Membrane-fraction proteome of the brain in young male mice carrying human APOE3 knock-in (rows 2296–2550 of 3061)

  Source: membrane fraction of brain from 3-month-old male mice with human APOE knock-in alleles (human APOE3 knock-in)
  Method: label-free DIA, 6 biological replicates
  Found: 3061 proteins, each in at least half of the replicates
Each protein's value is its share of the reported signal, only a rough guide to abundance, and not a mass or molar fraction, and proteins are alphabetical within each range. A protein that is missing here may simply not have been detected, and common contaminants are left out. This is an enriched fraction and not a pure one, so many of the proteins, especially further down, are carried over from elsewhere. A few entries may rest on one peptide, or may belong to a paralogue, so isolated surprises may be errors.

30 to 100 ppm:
Tyrosine-protein kinase ABL2 (Abl2): annotated in: cytoplasm and cytoskeleton; Short/branched chain specific acyl-CoA dehydrogenase, mitochondrial (Acadsb): annotated in: mitochondrion; Aggrecan core protein (Acan): annotated in: secreted and extracellular space; Golgi resident protein GCP60 (Acbd3): annotated in: Golgi and mitochondrion; Peroxisomal acyl-coenzyme A oxidase 1 (Acox1): annotated in: peroxisome; Adenylosuccinate synthetase isozyme 2 (Adss2): annotated in: cytoplasm and mitochondrion; Arf-GAP with GTPase, ANK repeat and PH domain-containing protein 1 (Agap1): annotated in: cytoplasm; Arf-GAP domain and FG repeat-containing protein 1 (Agfg1): annotated in: nucleus and cytoplasmic vesicle; Aldose reductase-related protein 2 (Akr1b8): annotated in: cytoplasm; APC membrane recruitment protein 2 (Amer2): annotated in: cell membrane; Amyloid beta precursor like protein 2 (Aplp2): annotated in: cell membrane and nucleus; cAMP-regulated phosphoprotein 19 (Arpp19): annotated in: cytoplasm; Bifunctional purine biosynthesis protein ATIC (Atic): annotated in: cytoplasm and cytosol; Late secretory pathway protein AVL9 homolog (Avl9): annotated in: recycling endosome and membrane; Bridge-like lipid transfer protein family member 1 (Bltp1): annotated in: cell membrane and endoplasmic reticulum; Carbonyl reductase [NADPH] 2 (Cbr2): annotated in: mitochondrion; Coiled-coil domain-containing protein 127 (Ccdc127); Phosphatidate cytidylyltransferase 1 (Cds1): annotated in: endoplasmic reticulum; Centrosomal protein of 170 kDa (Cep170): annotated in: cytoplasm and cytoskeleton; Coiled-coil-helix-coiled-coil-helix domain-containing protein 2 (Chchd2): annotated in: nucleus and mitochondrion; CDGSH iron-sulfur domain-containing protein 2 (Cisd2): annotated in: endoplasmic reticulum and mitochondrion; Chloride intracellular channel protein 4 (Clic4): annotated in: cytoplasm and cytoskeleton; CAP-Gly domain-containing linker protein 1 (Clip1): annotated in: cytoplasm and cytoskeleton; Mitochondrial disaggregase (Clpb): annotated in: mitochondrion; Putative lipid scramblase CLPTM1 (Clptm1): annotated in: membrane; Complexin-2 (Cplx2): annotated in: cytoplasm and cytosol; Palmitoyl thioesterase CPT1C (Cpt1c): annotated in: synapse and cell projection; Cysteine-rich protein 2 (Crip2).
Cullin-5 (Cul5): annotated in: nucleus; ATP-dependent RNA helicase DDX3Y (Ddx3y): annotated in: cytoplasm and nucleus; Density-regulated protein (Denr): annotated in: cytoplasm; Distal membrane-arm assembly complex protein 1 (Dmac1): annotated in: mitochondrion; DnaJ homolog subfamily B member 1 (Dnajb1): annotated in: cytoplasm and nucleus; Dedicator of cytokinesis protein 3 (Dock3): annotated in: cytoplasm; Delta(3,5)-Delta(2,4)-dienoyl-CoA isomerase, mitochondrial (Ech1): annotated in: mitochondrion and peroxisome; Endothelial differentiation-related factor 1 (Edf1): annotated in: cytoplasm and nucleus; Early endosome antigen 1 (Eea1): annotated in: cytoplasm and early endosome membrane; Protein EFR3 homolog A (Efr3a): annotated in: cell membrane and cytoplasm; Eukaryotic translation initiation factor 2A (Eif2a); Eukaryotic translation initiation factor 4E (Eif4e): annotated in: cytoplasm and p-body; Eukaryotic translation initiation factor 4 gamma 2 (Eif4g2); ER membrane protein complex subunit 8 (Emc8): annotated in: endoplasmic reticulum; Fatty acid-binding protein, brain (Fabp7): annotated in: cytoplasm; Fibroblast growth factor 12 (Fgf12): annotated in: nucleus; Fructosamine-3-kinase (Fn3k); Protein furry homolog (Fry): annotated in: cytoplasm and cytoskeleton; Golgi to ER traffic protein 4 homolog (Get4): annotated in: cytoplasm and cytosol; Growth hormone-inducible transmembrane protein (Ghitm): annotated in: mitochondrion; Golgi-associated plant pathogenesis-related protein 1 (Glipr2): annotated in: Golgi; Guanine nucleotide-binding protein-like 1 (Gnl1); G-protein-signaling modulator 1 (Gpsm1): annotated in: cytoplasm and cytosol; Glutamate receptor ionotropic, kainate 2 (Grik2): annotated in: cell membrane and postsynaptic cell membrane; Metabotropic glutamate receptor 7 (Grm7): annotated in: cell membrane; Hydroxysteroid dehydrogenase-like protein 2 (Hsdl2): annotated in: peroxisome and mitochondrion; IST1 homolog (Ist1): annotated in: cytoplasmic vesicle and cytoplasm; Inosine triphosphate pyrophosphatase (Itpa): annotated in: cytoplasm.
Intersectin-2 (Itsn2): annotated in: cytoplasm; G protein-activated inward rectifier potassium channel 1 (Kcnj3): annotated in: membrane; Potassium voltage-gated channel subfamily KQT member 2 (Kcnq2): annotated in: cell membrane; KIF-binding protein (Kifbp): annotated in: cytoplasm and cytoskeleton; Lysosome-associated membrane glycoprotein 5 (Lamp5): annotated in: cytoplasmic vesicle membrane and cell membrane; Delta(14)-sterol reductase LBR (Lbr): annotated in: nucleus and cytoplasm; Acyl-CoA:lysophosphatidylglycerol acyltransferase 1 (Lpgat1): annotated in: endoplasmic reticulum; Putative RNA-binding protein Luc7-like 2 (Luc7l2): annotated in: nucleus and nucleoplasm; NADP-dependent malic enzyme (Me1): annotated in: cytoplasm; Large ribosomal subunit protein mL41 (Mrpl41): annotated in: mitochondrion; Small ribosomal subunit protein mS34 (Mrps34): annotated in: mitochondrion; E3 ubiquitin-protein ligase NEDD4 (Nedd4): annotated in: cytoplasm and nucleus; NACHT and WD repeat domain-containing protein 2 (Nwd2); Protein kinase C and casein kinase II substrate protein 3 (Pacsin3): annotated in: cytoplasm and cell membrane; Dual specificity calcium/calmodulin-dependent 3',5'-cyclic nucleotide phosphodiesterase 1A (Pde1a): annotated in: cell projection and cilium; Phagosome assembly factor 1 (Phaf1): annotated in: cytoplasm and preautophagosomal structure; Type 2 phosphatidylinositol 4,5-bisphosphate 4-phosphatase (Pip4p2): annotated in: late endosome membrane and lysosome; Phospholipid phosphatase-related protein type 3 (Plppr3): annotated in: membrane; Peroxiredoxin-4 (Prdx4): annotated in: cytoplasm and endoplasmic reticulum; Protein arginine N-methyltransferase 8 (Prmt8): annotated in: cell membrane; Ribose-phosphate pyrophosphokinase 1 (Prps1); Proline-rich protein 7 (Prr7): annotated in: cell membrane and postsynaptic cell membrane; Protein PRRC2C (Prrc2c): annotated in: cytoplasm and stress granule; 26S proteasome non-ATPase regulatory subunit 13 (Psmd13); 26S proteasome non-ATPase regulatory subunit 8 (Psmd8); 26S proteasome non-ATPase regulatory subunit 9 (Psmd9); Phosphatidylserine synthase 1 (Ptdss1): annotated in: endoplasmic reticulum; Protein tyrosine phosphatase type IVA 2 (Ptp4a2): annotated in: cell membrane and early endosome.
Tyrosine-protein phosphatase non-receptor type 23 (Ptpn23): annotated in: nucleus and cytoplasm; UV excision repair protein RAD23 homolog B (Rad23b): annotated in: nucleus and cytoplasm; Ral GTPase-activating protein subunit beta (Ralgapb); E3 SUMO-protein ligase RanBP2 (Ranbp2): annotated in: nucleus and nuclear pore complex; Arginine--tRNA ligase, cytoplasmic (Rars1): annotated in: cytoplasm and cytosol; Ras-specific guanine nucleotide-releasing factor 2 (Rasgrf2): annotated in: cytoplasm and cell membrane; Small ribosomal subunit protein uS19 (Rps15): annotated in: cytoplasm; Ras-related protein R-Ras (Rras): annotated in: cell membrane; SAP domain-containing ribonucleoprotein (Sarnp): annotated in: nucleus; Protein sel-1 homolog 1 (Sel1l): annotated in: endoplasmic reticulum; Endophilin-A3 (Sh3gl3): annotated in: cytoplasm and early endosome membrane; Serine hydroxymethyltransferase, mitochondrial (Shmt2): annotated in: mitochondrion and cytoplasm; Mitochondrial thiamine pyrophosphate carrier (Slc25a19): annotated in: mitochondrion; Anion exchange protein 3 (Slc4a3): annotated in: cell membrane; Cytospin-B (Specc1): annotated in: nucleus and membrane; Sorcin (Sri): annotated in: cytoplasm and sarcoplasmic reticulum membrane; SRSF protein kinase 2 (Srpk2): annotated in: cytoplasm and nucleus; Signal recognition particle receptor subunit beta (Srprb): annotated in: endoplasmic reticulum; Translocon-associated protein subunit gamma (Ssr3): annotated in: endoplasmic reticulum; STE20/SPS1-related proline-alanine-rich protein kinase (Stk39): annotated in: cytoplasm and nucleus; Dolichyl-diphosphooligosaccharide--protein glycosyltransferase subunit STT3A (Stt3a): annotated in: endoplasmic reticulum; Synaptic vesicle glycoprotein 2C (Sv2c): annotated in: cytoplasmic vesicle and secretory vesicle; Synaptic vesicle 2-related protein (Svop): annotated in: cytoplasmic vesicle and secretory vesicle; Phosphatidate cytidylyltransferase, mitochondrial (Tamm41): annotated in: mitochondrion; Transcription elongation factor A protein-like 5 (Tceal5): annotated in: nucleus; Tudor and KH domain-containing protein (Tdrkh): annotated in: cytoplasm and mitochondrion; Teneurin-4 (Tenm4): annotated in: cell membrane and cell projection; Mitochondrial import inner membrane translocase subunit Tim23 (Timm23): annotated in: mitochondrion.
TIP41-like protein (Tiprl): annotated in: cytoplasm; Transmembrane 9 superfamily member 2 (Tm9sf2): annotated in: endosome membrane and Golgi; Mitochondrial import receptor subunit TOM34 (Tomm34): annotated in: cytoplasm and mitochondrion; Torsin-1A-interacting protein 1 (Tor1aip1): annotated in: nucleus; Trafficking protein particle complex subunit 4 (Trappc4): annotated in: postsynaptic cell membrane and Golgi; Tripartite motif-containing protein 46 (Trim46): annotated in: cell projection and axon; Thioredoxin reductase 1, cytoplasmic (Txnrd1): annotated in: cytoplasm; Ubiquitin-associated domain-containing protein 2 (Ubac2): annotated in: endoplasmic reticulum; Ubiquitin-associated protein 2-like (Ubap2l): annotated in: nucleus and chromosome; Ubiquitin-protein ligase E3C (Ube3c); Ubiquilin-1 (Ubqln1): annotated in: nucleus and cytoplasm; Vesicle-associated membrane protein 3 (Vamp3): annotated in: early endosome membrane and recycling endosome membrane; Vacuolar protein sorting-associated protein 11 homolog (Vps11): annotated in: late endosome membrane and lysosome; Vacuolar protein sorting-associated protein 33A (Vps33a): annotated in: cytoplasmic vesicle and late endosome membrane; WD repeat domain phosphoinositide-interacting protein 2 (Wipi2): annotated in: preautophagosomal structure membrane.

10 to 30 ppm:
ATP-binding cassette sub-family F member 2 (Abcf2); Phospholipase ABHD3 (Abhd3): annotated in: membrane; 3-ketoacyl-CoA thiolase B, peroxisomal (Acaa1b): annotated in: peroxisome; Actin-like protein 6B (Actl6b): annotated in: nucleus; Adenylate cyclase type 2 (Adcy2): annotated in: membrane and cell membrane; Adenylate cyclase type 8 (Adcy8): annotated in: cell membrane and basolateral cell membrane; Adhesion G-protein coupled receptor G1 (Adgrg1): annotated in: cell membrane and secreted; 2-aminoethanethiol dioxygenase (Ado); ADP-dependent glucokinase (Adpgk): annotated in: secreted; Adenylosuccinate synthetase isozyme 1 (Adss1): annotated in: cytoplasm and membrane; AH receptor-interacting protein (Aip): annotated in: cytoplasm; 4-trimethylaminobutyraldehyde dehydrogenase (Aldh9a1): annotated in: cytoplasm and cytosol; AP-1 complex subunit sigma-1A (Ap1s1): annotated in: Golgi and cytoplasmic vesicle membrane; AP-3 complex subunit sigma-2 (Ap3s2): annotated in: Golgi and cytoplasmic vesicle membrane; Serine/threonine-protein kinase A-Raf (Araf); Coatomer subunit delta (Arcn1): annotated in: cytoplasm and Golgi; ADP-ribosylation factor GTPase-activating protein 2 (Arfgap2): annotated in: cytoplasm and Golgi; Autophagy-related protein 9A (Atg9a): annotated in: preautophagosomal structure membrane and cytoplasmic vesicle.
Ataxin-10 (Atxn10): annotated in: cytoplasm and perinuclear region; BBSome complex assembly protein BBS10 (Bbs10): annotated in: cell projection and cilium; Bcl-2-associated transcription factor 1 (Bclaf1): annotated in: cytoplasm and nucleus; Protein BRICK1 (Brk1): annotated in: cytoplasm and cytoskeleton; Voltage-dependent L-type calcium channel subunit beta-1 (Cacnb1): annotated in: cell membrane and sarcolemma; Calcium-dependent secretion activator 2 (Cadps2): annotated in: cytoplasmic vesicle membrane and synapse; Cdc42 effector protein 1 (Cdc42ep1): annotated in: endomembrane system and cytoplasm; Ceramide synthase 1 (Cers1): annotated in: endoplasmic reticulum; Small ribosomal subunit protein mS37 (Chchd1): annotated in: mitochondrion and nucleus; Chromatin target of PRMT1 protein (Chtop): annotated in: nucleus and nucleolus; Calponin-3 (Cnn3); Metal transporter CNNM1 (Cnnm1): annotated in: cell membrane; Contactin-4 (Cntn4): annotated in: cell membrane and secreted; Catechol O-methyltransferase (Comt): annotated in: cytoplasm and cell membrane; Coatomer subunit gamma-1 (Copg1): annotated in: cytoplasm and cytosol; COP9 signalosome complex subunit 5 (Cops5): annotated in: cytoplasm and cytosol; Casein kinase II subunit beta (Csnk2b): annotated in: nucleus; Cathepsin B (Ctsb): annotated in: lysosome and melanosome.
Disabled homolog 2-interacting protein (Dab2ip): annotated in: cytoplasm and cell membrane; Diacylglycerol kinase gamma (Dgkg): annotated in: membrane and cytoplasm; Deoxyguanosine kinase, mitochondrial (Dguok): annotated in: mitochondrion and cytoplasm; Eukaryotic translation initiation factor 3 subunit L (Eif3l): annotated in: cytoplasm; Eukaryotic translation initiation factor 5 (Eif5): annotated in: cytoplasm; ELMO domain-containing protein 1 (Elmod1); Echinoderm microtubule-associated protein-like 1 (Eml1): annotated in: cytoplasm and perinuclear region; Glutamyl aminopeptidase (Enpep): annotated in: cell membrane; EPM2A-interacting protein 1 (Epm2aip1): annotated in: endoplasmic reticulum; ERO1-like protein alpha (Ero1a): annotated in: endoplasmic reticulum and Golgi; Persulfide dioxygenase ETHE1, mitochondrial (Ethe1): annotated in: cytoplasm and nucleus; Fumarylacetoacetase (Fah); Protein FAM210A (Fam210a): annotated in: membrane and mitochondrion; Fibronectin type III and SPRY domain-containing protein 1 (Fsd1): annotated in: cytoplasm and cytoskeleton; Ras GTPase-activating protein-binding protein 1 (G3bp1): annotated in: cytoplasm and cytosol; Glutaredoxin-1 (Glrx): annotated in: cytoplasm; Glutaminase liver isoform, mitochondrial (Gls2): annotated in: mitochondrion; GMP synthase [glutamine-hydrolyzing] (Gmps): annotated in: cytoplasm and cytosol.
Guanine nucleotide-binding protein subunit alpha-14 (Gna14); Vesicle transport protein GOT1B (Golt1b): annotated in: Golgi; Metabotropic glutamate receptor 8 (Grm8): annotated in: cell membrane; Protein-cysteine N-palmitoyltransferase HHAT-like protein (Hhatl): annotated in: endoplasmic reticulum; Importin-7 (Ipo7): annotated in: cytoplasm and nucleus; Integrin alpha-6 (Itga6): annotated in: cell membrane; Protein jagunal homolog 1 (Jagn1): annotated in: endoplasmic reticulum; Kazrin (Kazn): annotated in: cell junction and nucleus; Importin subunit alpha-4 (Kpna3): annotated in: cytoplasm and nucleus; Leucine--tRNA ligase, cytoplasmic (Lars1): annotated in: cytoplasm; Leukotriene A-4 hydrolase (Lta4h): annotated in: cytoplasm; Luc7-like protein 3 (Luc7l3): annotated in: nucleus; Acyl-protein thioesterase 1 (Lypla1): annotated in: cytoplasm and cell membrane; Mitogen-activated protein kinase kinase kinase 4 (Map3k4): annotated in: cytoplasm and perinuclear region; Microtubule-associated serine/threonine-protein kinase 1 (Mast1): annotated in: cell membrane and cytoplasm; Malonyl-CoA-acyl carrier protein transacylase, mitochondrial (Mcat): annotated in: mitochondrion; Protein MIX23 (Mix23); ER membrane protein complex subunit 5 (Mmgt1): annotated in: endoplasmic reticulum and Golgi.
Large ribosomal subunit protein uL10m (Mrpl10): annotated in: mitochondrion; Small ribosomal subunit protein mS27 (Mrps27): annotated in: cytoplasm and mitochondrion; Nicastrin (Ncstn): annotated in: membrane and cytoplasmic vesicle membrane; Sterol-4-alpha-carboxylate 3-dehydrogenase, decarboxylating (Nsdhl): annotated in: endoplasmic reticulum and lipid droplet; 5'(3')-deoxyribonucleotidase, cytosolic type (Nt5c): annotated in: cytoplasm; Noelin-2 (Olfm2): annotated in: secreted and synapse; Mitochondrial import inner membrane translocase subunit TIM16 (Pam16): annotated in: mitochondrion; ProSAAS (Pcsk1n): annotated in: secreted and Golgi; GPI inositol-deacylase (Pgap1): annotated in: endoplasmic reticulum; Phosphatidylinositol 4-kinase type 2-alpha (Pi4k2a): annotated in: Golgi and membrane raft; GPI-anchor transamidase component PIGU (Pigu): annotated in: endoplasmic reticulum; Presequence protease, mitochondrial (Pitrm1): annotated in: mitochondrion; 1-phosphatidylinositol 4,5-bisphosphate phosphodiesterase beta-3 (Plcb3): annotated in: cytoplasm and membrane; Phosphomannomutase 1 (Pmm1): annotated in: cytoplasm; Protein phosphatase 1E (Ppm1e): annotated in: nucleus and cytoplasm; Protein phosphatase 1 regulatory subunit 12B (Ppp1r12b): annotated in: cytoplasm and cytoskeleton; Serine/threonine-protein phosphatase 6 regulatory subunit 3 (Ppp6r3): annotated in: cytoplasm and nucleus; Serine/threonine-protein kinase PRP4 homolog (Prp4k): annotated in: nucleus and chromosome.
Exopolyphosphatase PRUNE1 (Prune1): annotated in: cytoplasm and nucleus; Proteasome subunit alpha type-4 (Psma4): annotated in: cytoplasm and nucleus; 26S proteasome non-ATPase regulatory subunit 7 (Psmd7); Protein tyrosine phosphatase type IVA 1 (Ptp4a1): annotated in: cell membrane and early endosome; Receptor-type tyrosine-protein phosphatase-like N (Ptprn): annotated in: membrane and cytoplasmic vesicle; Ran GTPase-activating protein 1 (Rangap1): annotated in: cytoplasm and nucleus; Rap1 GTPase-activating protein 2 (Rap1gap2): annotated in: cytoplasm; RELT-like protein 1 (Rell1): annotated in: cell membrane; Regulator of microtubule dynamics protein 1 (Rmdn1): annotated in: cytoplasm and cytoskeleton; Small ribosomal subunit protein uS17 (Rps11): annotated in: cytoplasm and nucleus; Ras-related GTP-binding protein B (Rragb): annotated in: cytoplasm and lysosome; Ribosomal L1 domain-containing protein 1 (Rsl1d1): annotated in: nucleus and nucleolus; Histone deacetylase complex subunit SAP18 (Sap18): annotated in: nucleus and cytoplasm; Sec1 family domain-containing protein 1 (Scfd1): annotated in: cytoplasm and endoplasmic reticulum; Syndecan-3 (Sdc3): annotated in: cell membrane; Protein transport protein Sec61 subunit alpha isoform 2 (Sec61a2): annotated in: endoplasmic reticulum; Histone-lysine N-methyltransferase SETD7 (Setd7): annotated in: nucleus and chromosome; Splicing factor 3B subunit 4 (Sf3b4): annotated in: nucleus.
Splicing factor 3B subunit 5 (Sf3b5): annotated in: nucleus; NAD-dependent protein deacylase sirtuin-5, mitochondrial (Sirt5): annotated in: mitochondrion and cytoplasm; Excitatory amino acid transporter 3 (Slc1a1): annotated in: cell membrane and apical cell membrane; Sodium/hydrogen exchanger 6 (Slc9a6): annotated in: endosome membrane and recycling endosome membrane; Structural maintenance of chromosomes protein 3 (Smc3): annotated in: nucleus and chromosome; Synaptosomal-associated protein 29 (Snap29): annotated in: cytoplasm and Golgi; Serine/arginine-rich splicing factor 6 (Srsf6): annotated in: nucleus; Stonin-2 (Ston2): annotated in: cytoplasm and membrane; Activated RNA polymerase II transcriptional coactivator p15 (Sub1): annotated in: nucleus; Mitochondrial import inner membrane translocase subunit Tim10 (Timm10): annotated in: mitochondrion; Mitochondrial import receptor subunit TOM6 homolog (Tomm6): annotated in: mitochondrion; Tuberin (Tsc2): annotated in: lysosome and cytoplasm; Translin (Tsn): annotated in: cytoplasm and nucleus; Tetratricopeptide repeat protein 19, mitochondrial (Ttc19): annotated in: mitochondrion; Thioredoxin, mitochondrial (Txn2): annotated in: mitochondrion; Ubiquitin carboxyl-terminal hydrolase 24 (Usp24); Intermembrane lipid transfer protein VPS13A (Vps13a): annotated in: mitochondrion and endoplasmic reticulum; Vacuolar protein sorting-associated protein 28 homolog (Vps28): annotated in: cell membrane and late endosome membrane.
WD repeat and FYVE domain-containing protein 3 (Wdfy3): annotated in: nucleus and cytoplasm; Zinc finger FYVE domain-containing protein 1 (Zfyve1): annotated in: Golgi and endoplasmic reticulum.